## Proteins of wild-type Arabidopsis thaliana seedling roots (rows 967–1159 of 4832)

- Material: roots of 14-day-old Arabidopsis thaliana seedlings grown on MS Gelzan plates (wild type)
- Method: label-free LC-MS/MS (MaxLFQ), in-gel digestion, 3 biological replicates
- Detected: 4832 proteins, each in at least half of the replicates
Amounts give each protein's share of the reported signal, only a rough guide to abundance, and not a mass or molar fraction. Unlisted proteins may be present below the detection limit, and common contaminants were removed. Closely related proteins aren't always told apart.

| Gene name | Description | Share (%) | Found in |
| --- | --- | --- | --- |
| CPK5 | Calcium-dependent protein kinase 5 | 0.018 | 3/3 |
| HSP70-7 | Heat shock 70 kDa protein 7, chloroplastic | 0.018 | 3/3 |
| RBP45B | Polyadenylate-binding protein RBP45B | 0.018 | 3/3 |
| ERDJ2A | DnaJ protein ERDJ2A | 0.017 | 3/3 |
| RPS10B | Small ribosomal subunit protein eS10y | 0.017 | 3/3 |
| CBSX3 | CBS domain-containing protein CBSX3, mitochondrial | 0.017 | 3/3 |
| At4g24830 | Argininosuccinate synthase, chloroplastic | 0.017 | 3/3 |
| At1g30730 | Berberine bridge enzyme-like 11 | 0.017 | 3/3 |
| At2g40660 | Nucleic acid-binding, OB-fold-like protein | 0.017 | 3/3 |
| RPL32B | Large ribosomal subunit protein eL32y | 0.017 | 3/3 |
| PRP8A | Pre-mRNA-processing-splicing factor 8A | 0.017 | 3/3 |
| ORP3C | Oxysterol-binding protein-related protein 3C | 0.017 | 3/3 |
| At3g44190 | FAD/NAD(P)-binding oxidoreductase family protein | 0.017 | 3/3 |
| RBCS-3B | Ribulose bisphosphate carboxylase small subunit 3B, chloroplastic | 0.017 | 3/3 |
| ORP3B | Oxysterol-binding protein-related protein 3B | 0.017 | 3/3 |
| HSP70-16 | Heat shock 70 kDa protein 16 | 0.017 | 3/3 |
| RS41 | Serine/arginine-rich splicing factor RS41 | 0.017 | 3/3 |
| ACC1 | Acetyl-CoA carboxylase 1 | 0.017 | 3/3 |
| XXT2 | Xyloglucan 6-xylosyltransferase 2 | 0.017 | 3/3 |
| At3g17940 | Aldose 1-epimerase | 0.017 | 3/3 |
| psbC | Photosystem II CP43 reaction center protein | 0.017 | 3/3 |
| AAO1 | Indole-3-acetaldehyde oxidase | 0.017 | 3/3 |
| At4g29480 | (thale cress) hypothetical protein | 0.017 | 3/3 |
| SMT2 | 24-methylenesterol C-methyltransferase 2 | 0.017 | 3/3 |
| RPS21B | Small ribosomal subunit protein eS21z | 0.017 | 3/3 |
| UGT76B1 | UDP-glycosyltransferase 76B1 | 0.017 | 3/3 |
| At3g22845 | Transmembrane emp24 domain-containing protein p24beta3 | 0.017 | 3/3 |
| ALDH6B2 | Methylmalonate-semialdehyde dehydrogenase [acylating], mitochondrial | 0.017 | 3/3 |
| ACX4 | Acyl-coenzyme A oxidase 4, peroxisomal | 0.017 | 3/3 |
| OXR5 | oxidation resistance 5 | 0.017 | 3/3 |
| At1g09740 | (thale cress) hypothetical protein | 0.017 | 3/3 |
| SDF2 | Stromal cell-derived factor 2-like protein | 0.017 | 3/3 |
| XYLA | Xylose isomerase | 0.017 | 3/3 |
| At2g33220 | NADH dehydrogenase [ubiquinone] 1 alpha subcomplex subunit 13-B | 0.017 | 3/3 |
| ABCG35 | ABC transporter G family member 35 | 0.017 | 3/3 |
| CAC3 | Acetyl-coenzyme A carboxylase carboxyl transferase subunit alpha, chloroplastic | 0.017 | 3/3 |
| TMN12 | Transmembrane 9 superfamily member 12 | 0.017 | 3/3 |
| MES3 | Methylesterase 3 | 0.017 | 3/3 |
| VLN4 | Villin-4 | 0.017 | 3/3 |
| VSP1 | Vegetative storage protein 1 | 0.017 | 3/3 |
| At3g04780 | PITH domain-containing protein At3g04780 | 0.017 | 3/3 |
| At1g63660 | GMP synthase [glutamine-hydrolyzing] | 0.017 | 3/3 |
| ILA | Protein ILITYHIA | 0.017 | 3/3 |
| RABE1D | Ras-related protein RABE1d | 0.017 | 3/3 |
| At5g06290 | 2-Cys peroxiredoxin BAS1-like, chloroplastic | 0.017 | 3/3 |
| ACT11 | Actin-11 | 0.017 | 3/3 |
| At3g15980 | Coatomer subunit beta'-3 | 0.016 | 3/3 |
| At3g02880 | Probable inactive receptor kinase At3g02880 | 0.016 | 3/3 |
| NCL | Sodium/calcium exchanger NCL | 0.016 | 3/3 |
| RLT1 | Homeobox-DDT domain protein RLT1 | 0.016 | 3/3 |
| TPS7 | Probable alpha,alpha-trehalose-phosphate synthase [UDP-forming] 7 | 0.016 | 3/3 |
| At5g66420 | AT5g66420/K1F13_7 | 0.016 | 3/3 |
| ASP3 | Aspartate aminotransferase 3, chloroplastic | 0.016 | 3/3 |
| SSU2 | 3-isopropylmalate dehydratase small subunit 2 | 0.016 | 3/3 |
| At3g57890 | TBCC domain-containing protein 1 | 0.016 | 3/3 |
| BETAC-AD | Beta-adaptin-like protein C | 0.016 | 3/3 |
| CGR2 | Probable pectin methylesterase CGR2 | 0.016 | 3/3 |
| TRS120 | Trafficking protein particle complex II-specific subunit 120 homolog | 0.016 | 3/3 |
| FLDH | farnesol dehydrogenase | 0.016 | 3/3 |
| RPL27AB | Large ribosomal subunit protein uL15y | 0.016 | 3/3 |
| At2g45300 | 3-phosphoshikimate 1-carboxyvinyltransferase, chloroplastic | 0.016 | 3/3 |
| PCNA | Proliferating cellular nuclear antigen 1 | 0.016 | 3/3 |
| NAD-ME2 | NAD-dependent malic enzyme 2, mitochondrial | 0.016 | 3/3 |
| IDH6 | Isocitrate dehydrogenase [NAD] catalytic subunit 6, mitochondrial | 0.016 | 3/3 |
| ABCI20 | ABC transporter I family member 20 | 0.016 | 3/3 |
| PSB33 | PhotoSystem B protein 33, Light-harvesting-like 8 | 0.016 | 3/3 |
| EMB3147 | EMBRYO DEFECTIVE 3147, malonyl CoA-ACP malonyltransferase | 0.016 | 3/3 |
| At5g10780 | ER membrane protein complex subunit 4 | 0.016 | 3/3 |
| VHA-D | V-type proton ATPase subunit D | 0.016 | 3/3 |
| At1g73620 | Pathogenesis-related thaumatin superfamily protein | 0.016 | 3/3 |
| RPN2B | 26S proteasome non-ATPase regulatory subunit 1 homolog B | 0.016 | 3/3 |
| ALDH10A8 | Aminoaldehyde dehydrogenase ALDH10A8, chloroplastic | 0.016 | 3/3 |
| UEV1D | Ubiquitin-conjugating enzyme E2 variant 1D | 0.016 | 3/3 |
| P5CSB | Delta-1-pyrroline-5-carboxylate synthase B | 0.016 | 3/3 |
| TPC1 | Two pore calcium channel protein 1 | 0.016 | 3/3 |
| CSY3 | Citrate synthase 3, peroxisomal | 0.016 | 3/3 |
| BOU | Mitochondrial carnitine/acylcarnitine carrier-like protein | 0.016 | 3/3 |
| At5g47890 | NADH dehydrogenase [ubiquinone] 1 alpha subcomplex subunit 2 | 0.016 | 3/3 |
| LAP2 | Leucine aminopeptidase 2, chloroplastic | 0.016 | 3/3 |
| S-ACP-DES5 | Stearoyl-[acyl-carrier-protein] 9-desaturase 5, chloroplastic | 0.016 | 3/3 |
| At4g39280 | Phenylalanine--tRNA ligase alpha subunit, cytoplasmic | 0.016 | 3/3 |
| GSTF7 | Glutathione S-transferase F7 | 0.016 | 3/3 |
| ACBP4 | Acyl-CoA-binding domain-containing protein 4 | 0.016 | 3/3 |
| ATS3B | Embryo-specific protein ATS3B | 0.016 | 3/3 |
| SMT1 | Cycloartenol-C-24-methyltransferase | 0.016 | 3/3 |
| IGPS | Indole-3-glycerol phosphate synthase, chloroplastic | 0.016 | 3/3 |
| PHOS32 | Universal stress protein PHOS32 | 0.016 | 3/3 |
| LPD1 | Dihydrolipoyl dehydrogenase 1, mitochondrial | 0.016 | 3/3 |
| OEP163 | Outer envelope pore protein 16-3, chloroplastic/mitochondrial | 0.016 | 3/3 |
| SHM3 | Serine hydroxymethyltransferase 3, chloroplastic | 0.016 | 3/3 |
| AHASS1 | Acetolactate synthase small subunit 1, chloroplastic | 0.016 | 3/3 |
| MTX1 | Mitochondrial outer membrane import complex protein METAXIN | 0.016 | 3/3 |
| PYD2 | Dihydropyrimidinase | 0.016 | 3/3 |
| RCE1 | NEDD8-conjugating enzyme Ubc12 | 0.016 | 2/3 |
| PAB1 | Proteasome subunit alpha type-2-A | 0.016 | 3/3 |
| ATEIF3G1 | eukaryotic translation initiation factor 3G1 | 0.016 | 3/3 |
| FBA6 | Fructose-bisphosphate aldolase 6, cytosolic | 0.016 | 3/3 |
| At5g61240 | Cf-5 disease resistance protein-like | 0.015 | 3/3 |
| GLDP1 | Glycine dehydrogenase (decarboxylating) 1, mitochondrial | 0.015 | 3/3 |
| At3g57050 | Cystathionine beta-lyase, chloroplastic | 0.015 | 3/3 |
| RH8 | DEAD-box ATP-dependent RNA helicase 8 | 0.015 | 3/3 |
| CP24 | light harvesting complex photosystem II subunit 6 | 0.015 | 3/3 |
| EXPA9 | Expansin-A9 | 0.015 | 3/3 |
| At3g02420 | AT3g02420/F16B3_5 | 0.015 | 3/3 |
| APF2 | Aspartyl protease family protein 2 | 0.015 | 3/3 |
| PAP6 | Plastid-lipid-associated protein 6, chloroplastic | 0.015 | 3/3 |
| MPK4 | Mitogen-activated protein kinase 4 | 0.015 | 3/3 |
| STT3A | Dolichyl-diphosphooligosaccharide--protein glycosyltransferase subunit STT3A | 0.015 | 3/3 |
| At5g10160 | 3-hydroxyacyl-[acyl-carrier-protein] dehydratase | 0.015 | 3/3 |
| PER56 | Peroxidase 56 | 0.015 | 3/3 |
| AP1M2 | AP-1 complex subunit mu-2 | 0.015 | 3/3 |
| AGD8 | Probable ADP-ribosylation factor GTPase-activating protein AGD8 | 0.015 | 3/3 |
| TMN1 | Transmembrane 9 superfamily member 1 | 0.015 | 3/3 |
| VHA-d2 | V-type proton ATPase subunit d2 | 0.015 | 3/3 |
| Y14 | RNA-binding protein Y14 | 0.015 | 3/3 |
| GSTU27 | Glutathione S-transferase U27 | 0.015 | 3/3 |
| OOP | Organellar oligopeptidase A, chloroplastic/mitochondrial | 0.015 | 3/3 |
| GGT3 | Glutathione hydrolase 3 | 0.015 | 3/3 |
| At5g64270 | Nuclear protein-like | 0.015 | 3/3 |
| FTSH4 | ATP-dependent zinc metalloprotease FTSH 4, mitochondrial | 0.015 | 3/3 |
| At1g18270 | Ketose-bisphosphate aldolase class-II family protein | 0.015 | 3/3 |
| AKHSDH1 | Bifunctional aspartokinase/homoserine dehydrogenase 1, chloroplastic | 0.015 | 3/3 |
| DJ1F | DJ-1 protein homolog F | 0.015 | 3/3 |
| GPP2 | (DL)-glycerol-3-phosphatase 2 | 0.015 | 3/3 |
| ATOZI1 | Arabidopsis thaliana ozone-induced protein 1 | 0.015 | 3/3 |
| AP4M | AP-4 complex subunit mu | 0.015 | 3/3 |
| At5g36230 | ARM repeat superfamily protein | 0.015 | 3/3 |
| RPL34A | Large ribosomal subunit protein eL34z | 0.015 | 3/3 |
| USP | UDP-sugar pyrophosphorylase | 0.015 | 3/3 |
| At1g60420 | Probable nucleoredoxin 1 | 0.015 | 3/3 |
| At3g52300 | ATP synthase subunit d, mitochondrial | 0.015 | 3/3 |
| AHL1 | AT-hook motif nuclear-localized protein 1 | 0.015 | 3/3 |
| RABA2C | Ras-related protein RABA2c | 0.015 | 3/3 |
| UXS3 | UDP-glucuronic acid decarboxylase 3 | 0.015 | 3/3 |
| CYP82C4 | Xanthotoxin 5-hydroxylase CYP82C4 | 0.015 | 3/3 |
| sks17 | SKU5 similar 17 | 0.015 | 3/3 |
| At1g27090 | (thale cress) hypothetical protein | 0.015 | 3/3 |
| CGS1 | Cystathionine gamma-synthase 1, chloroplastic | 0.015 | 3/3 |
| RACK1B | Small ribosomal subunit protein RACK1y | 0.015 | 3/3 |
| AtSAP130a | spliceosome-associated protein 130 a, Arabidopsis thaliana spliceosome-associated protein 130 a | 0.015 | 3/3 |
| POLA | DNA polymerase alpha catalytic subunit | 0.015 | 3/3 |
| UGGT | UDP-glucose:glycoprotein glucosyltransferase | 0.015 | 3/3 |
| UBC7 | Ubiquitin-conjugating enzyme E2 7 | 0.015 | 3/3 |
| NTF2B | Nuclear transport factor 2B | 0.015 | 3/3 |
| AVT6A | Amino acid transporter AVT6A | 0.015 | 3/3 |
| SUS1 | Sucrose synthase 1 | 0.015 | 3/3 |
| DRP2B | Dynamin-2B | 0.015 | 3/3 |
| DHAR2 | Glutathione S-transferase DHAR2 | 0.015 | 3/3 |
| RPS19C | Small ribosomal subunit protein eS19x | 0.015 | 3/3 |
| TIC110 | Protein TIC110, chloroplastic | 0.015 | 3/3 |
| PPC3-1.2 | Probable protein phosphatase 2C 20 | 0.015 | 3/3 |
| psbA | Photosystem II protein D1 | 0.015 | 3/3 |
| RABG3A | Ras-related protein RABG3a | 0.015 | 3/3 |
| At3g12260 | NADH dehydrogenase [ubiquinone] 1 alpha subcomplex subunit 6 | 0.015 | 3/3 |
| HST | Shikimate O-hydroxycinnamoyltransferase | 0.015 | 3/3 |
| RFS6 | Probable galactinol--sucrose galactosyltransferase 6 | 0.015 | 3/3 |
| CPN60B3 | Chaperonin 60 subunit beta 3, chloroplastic | 0.015 | 3/3 |
| DRP1C | Phragmoplastin DRP1C | 0.015 | 3/3 |
| ADF4 | Actin-depolymerizing factor 4 | 0.015 | 3/3 |
| RBG7 | Glycine-rich RNA-binding protein 7 | 0.015 | 3/3 |
| TRX5 | Thioredoxin H5 | 0.015 | 3/3 |
| RPS3B | Small ribosomal subunit protein uS3y | 0.014 | 3/3 |
| RABA4A | Ras-related protein RABA4a | 0.014 | 3/3 |
| PURA1 | Transcription factor Pur-alpha 1 | 0.014 | 3/3 |
| KDSA1 | 2-dehydro-3-deoxyphosphooctonate aldolase 1 | 0.014 | 3/3 |
| At4g36195 | Prolyl carboxypeptidase like protein | 0.014 | 3/3 |
| PDX13 | Pyridoxal 5'-phosphate synthase subunit PDX1.3 | 0.014 | 3/3 |
| PIP1.4 | Probable aquaporin PIP1-4 | 0.014 | 3/3 |
| ABCF4 | ABC transporter F family member 4 | 0.014 | 3/3 |
| UGT73B3 | UDP-glycosyltransferase 73B3 | 0.014 | 3/3 |
| CYT1 | Mannose-1-phosphate guanylyltransferase 1 | 0.014 | 3/3 |
| UGT89C1 | Flavonol 7-O-rhamnosyltransferase | 0.014 | 3/3 |
| PRP19B | Pre-mRNA-processing factor 19 homolog 2 | 0.014 | 3/3 |
| GER2 | Putative GDP-L-fucose synthase 2 | 0.014 | 3/3 |
| At4g31340 | Uncharacterized protein At4g31340 | 0.014 | 3/3 |
| At5g27470 | Serine--tRNA ligase, cytoplasmic | 0.014 | 3/3 |
| TMN2 | Transmembrane 9 superfamily member 2 | 0.014 | 3/3 |
| At1g65220 | W2 domain-containing protein | 0.014 | 3/3 |
| CLB | Calcium-dependent lipid-binding protein | 0.014 | 3/3 |
| RIDA | Reactive Intermediate Deaminase A, chloroplastic | 0.014 | 3/3 |
| RER4 | Protein RETICULATA-RELATED 4, chloroplastic | 0.014 | 3/3 |
| GCP3 | Gamma-tubulin complex component 3 | 0.014 | 3/3 |
| At3g16530 | Lectin-like protein At3g16530 | 0.014 | 3/3 |
| EIF(ISO)4G1 | Eukaryotic translation initiation factor isoform 4G-1 | 0.014 | 3/3 |
| RPT6A | 26S proteasome regulatory subunit 8 homolog A | 0.014 | 3/3 |
| PKP3 | Plastidial pyruvate kinase 3, chloroplastic | 0.014 | 3/3 |
| SBA3 | ATPase family AAA Domain-containing protein 3B1, SHOT1 Binding ATPase 3 | 0.014 | 3/3 |
| AtNPC1-2 | Niemann-Pick disease type C1-2 | 0.014 | 3/3 |
| At2g22230 | 3-hydroxyacyl-[acyl-carrier-protein] dehydratase | 0.014 | 3/3 |
| At5g16590 | Probable inactive receptor kinase At5g16590 | 0.014 | 3/3 |
| HSP70-4 | Heat shock 70 kDa protein 4 | 0.014 | 3/3 |
| ELF5A-3 | Eukaryotic translation initiation factor 5A-3 | 0.014 | 3/3 |
| THAS1 | Thalianol synthase 1 | 0.014 | 3/3 |